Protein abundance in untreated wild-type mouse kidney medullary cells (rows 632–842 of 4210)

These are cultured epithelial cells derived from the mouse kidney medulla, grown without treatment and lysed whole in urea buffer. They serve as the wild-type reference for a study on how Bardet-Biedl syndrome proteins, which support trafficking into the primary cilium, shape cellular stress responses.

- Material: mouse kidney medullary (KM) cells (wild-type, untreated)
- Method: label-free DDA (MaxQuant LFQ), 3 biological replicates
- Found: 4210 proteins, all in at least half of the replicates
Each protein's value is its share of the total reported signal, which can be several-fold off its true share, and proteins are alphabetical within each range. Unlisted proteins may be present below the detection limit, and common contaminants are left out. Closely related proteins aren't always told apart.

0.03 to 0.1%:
- Afdn
- Atp2a2
- Atp5f1d
- Cdc5l
- Cdk1
- Cdv3
- Cgn
- Clta
- Cnpy2
- Copg1
- Cox5b
- Eif3g
- Erlin2
- Fh
- Fhl2
- Got1
- Gvin1
- Heatr1
- Hint1
- Hnrnph2
- Hspa1b/Hspa1a
- Ide
- Mif
- Nherf1
- Oat
- Por
- Prpf6
- Psma5
- Psmb6
- Ptpn13
- Septin9
- Smc2
- Smc4
- Suclg2
- Txnl1
- Ugdh
- Uqcrfs1
- Ybx3

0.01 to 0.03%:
- Acadm
- Acadvl
- Actl6a
- Actr1a
- Ak3
- Akap12
- Apex1
- Api5
- Arpc3
- Arpc4
- Atp5pb
- Atp5pf
- Bcas2
- Bop1
- Bub3
- Bzw1
- C1qbp
- Cacybp
- Canx
- Capn2
- Cd2ap
- Cdc37
- Cherp
- Clic4
- Cnbp
- Cox4i1
- Cpne1
- Cpox
- Cryab
- Csnk2b
- Cul4b
- Cyb5r3
- Ddx27
- Ddx42
- Dek
- Dpp3
- Dpysl2
- Eif3k
- Eif3m
- Eif5
- Eif5b
- Epcam
- Eppk1
- Eral1
- Erp29
- Esd
- Etf1
- Ethe1
- Farsb
- Fau
- Fdps
- G6pdx
- Gfm1
- Gnai2
- Gpd2
- Gsr
- Gstm1
- Huwe1
- Iars2
- Igf2bp2
- Ipo5
- Kpna4
- Lima1
- Lmnb2
- Lrrc59
- Lrrfip1
- Magohb
- Mapk1
- Marcks
- Mat2a
- Mdh1
- Metap1
- Mme
- Mrpl12
- Msh2
- Msh6
- Mtco2
- Mthfd2
- Myo18a
- Naa15
- Nasp
- Ncoa5
- Ndufa4
- Ndufv1
- Nol6
- Nsfl1c
- Nudc
- Nup133
- Nup153
- Nup205
- Ogt
- Ola1
- Opa1
- Otub1
- Pacsin2
- Park7
- Pdap1
- Pdlim5
- Pdlim7
- Pds5a
- Pdxdc1
- Pgd
- Plin3
- Plod3
- Plxnb2
- Pmpcb
- Polr2a
- Polr2b
- Ppp2cb
- Prdx4
- Prpf40a
- Psip1
- Psma4
- Psmb2
- Psmb3
- Psmb7
- Psmd12
- Psmd4
- Psmd6
- Psmd7
- Ptbp3
- Ptms
- Rab14
- Rab6a
- Rab7a
- Rac1/Rac3
- Rad50
- Rdx
- Rhoa
- Rpl22l1
- Rpn1
- Rrp12
- RTRAF
- Sae1
- Samhd1
- Sap18
- Sars1
- Sart3
- Scp2
- Sdhb
- Sec23b
- Sfn
- Shtn1
- Slc3a2
- Smarca5
- Snrnp40
- Snrpa1
- Snrpg
- Snw1
- Snx3
- Snx9
- Sod1
- Son
- Sptbn2
- Srp72
- Srsf10
- Ssrp1
- Stmn1
- Tcerg1
- Tpp1
- Tpp2
- Tuba1b
- Uba6
- Ubap2l
- Umps
- Uqcrb
- Uqcrh
- Vapa
- Vapb
- Vdac1
- Vdac2
- Wdr36
- Zyx